== ADK1 – Adenosine kinase 1, Arabidopsis thaliana [Q9SF85] ==

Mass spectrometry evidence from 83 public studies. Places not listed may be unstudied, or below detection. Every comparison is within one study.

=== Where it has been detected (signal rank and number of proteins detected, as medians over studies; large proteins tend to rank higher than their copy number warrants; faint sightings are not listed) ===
• rosette  no. 100 of 2500 (5 studies, 60 to 370)
• shoot  no. 160 of 4100 (6 studies, 71 to 660)
• root  no. 170 of 4800 (7 studies, 39 to 380)
• cell suspension culture  no. 210 of 4800 (1 study)
• cultured cells  no. 190 of 3500 (3 studies, 150 to 240)
• leaf epidermis (Arabidopsis thaliana with Fusarium graminearum)  no. 200 of 3600 (1 study)
• leaf trichomes  no. 100 of 940 (1 study)
• seedling  no. 210 of 3800 (20 studies, middle half 110 to 400)
• seedling (Arabidopsis thaliana with Actinacidiphila cocklensis)  no. 170 of 2400 (1 study)
• leaf epidermis  no. 230 of 3700 (1 study)
• seedling (Arabidopsis thaliana with Actinacidiphila bryophytorum)  no. 180 of 2400 (1 study)
• mature pollen  no. 230 of 3700 (1 study)
• leaf  no. 220 of 2500 (15 studies, middle half 150 to 480)
• seed  no. 200 of 1400 (3 studies, 100 to 380)
• whole plant  no. 380 of 4600 (5 studies, 53 to 2100)
• embryo  no. 380 of 1900 (1 study)
• dry seed  no. 770 of 2800 (1 study)

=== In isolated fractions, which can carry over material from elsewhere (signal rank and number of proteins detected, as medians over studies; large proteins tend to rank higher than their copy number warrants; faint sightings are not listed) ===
• hypocotyl, cytosol  no. 14 of 2900 (1 study)
• cell suspension culture, soluble fraction  no. 83 of 6000 (1 study)
• cotyledon, soluble fraction  no. 49 of 1800 (1 study)
• leaf, apoplastic fluid  no. 88 of 1300 (1 study)
• root, plasma membrane  no. 190 of 4800 (1 study)
• hypocotyl, membranes  no. 130 of 910 (1 study)
• leaf, membranes  no. 220 of 2600 (1 study)
• pollen, mitochondria  no. 130 of 880 (1 study)
• chloroplasts  no. 280 of 3700 (1 study)
• germinating seed, heat-stable proteome  no. 140 of 490 (1 study)
• leaf apoplast, apoplastic fluid  no. 240 of 1400 (2 studies, 170 to 310)
• leaf, Golgi apparatus  no. 180 of 730 (1 study)
• seedling, heat-stable proteome  no. 170 of 650 (1 study)
• leaf apoplast, apoplastic fluid (Arabidopsis thaliana with Albugo laibachii)  no. 310 of 2000 (1 study)
• cultured cells, clathrin-coated vesicles  no. 500 of 3400 (1 study)
• inflorescence, nuclei-enriched extract  no. 560 of 3200 (1 study)
• leaf, thylakoid membranes  no. 420 of 1500 (2 studies, 290 to 560)
• leaf apoplast, apoplastic fluid (Arabidopsis thaliana with Albugo candida)  no. 580 of 2000 (1 study)
• leaf, cell wall  no. 640 of 2300 (1 study)
• shoot, thylakoids  no. 740 of 2600 (1 study)
• seed, monosomes  no. 1500 of 6300 (1 study)
• seed, polysomes  no. 1700 of 6400 (1 study)

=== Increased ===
• cold acclimation vs non-acclimated — apoplastic cell wall-associated proteins extracted with CaCl2 from rosettes of Arabidopsis thaliana accession Col-0 — 2× (n=4)
• imbibed (48 h) vs freshly harvested seeds, polysomal fraction — seeds of Arabidopsis thaliana accession Col-0 — 3.7× (n=3)

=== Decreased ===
• low phosphate with jasmonic acid vs control medium — chromatin-enriched fraction of 5-day-old etiolated Arabidopsis thaliana Col-0 seedling shoots — 8.2× (n=3)
• var1-1 mutant vs wild type, under cold stress at 12 °C — whole Arabidopsis thaliana plants — 1.6× (n=3)

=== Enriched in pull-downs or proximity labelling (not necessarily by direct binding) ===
• IMTACT affinity-purified vs crude mitochondrial fraction, flower buds — mitochondria from flower buds of Arabidopsis thaliana expressing the IMTACT construct — 2.3× (n=4)
• MTF BirA mitochondrial pull-down vs wild-type control pull-down — streptavidin pull-downs of mitochondria from Arabidopsis thaliana root cell cultures — 2.3× (n=3)
• mRACE pull-down of MTF-labelled mitochondria vs wild-type negative control, root cultures — mRACE affinity purifications from Arabidopsis thaliana root cultures — 2.3× (n=3)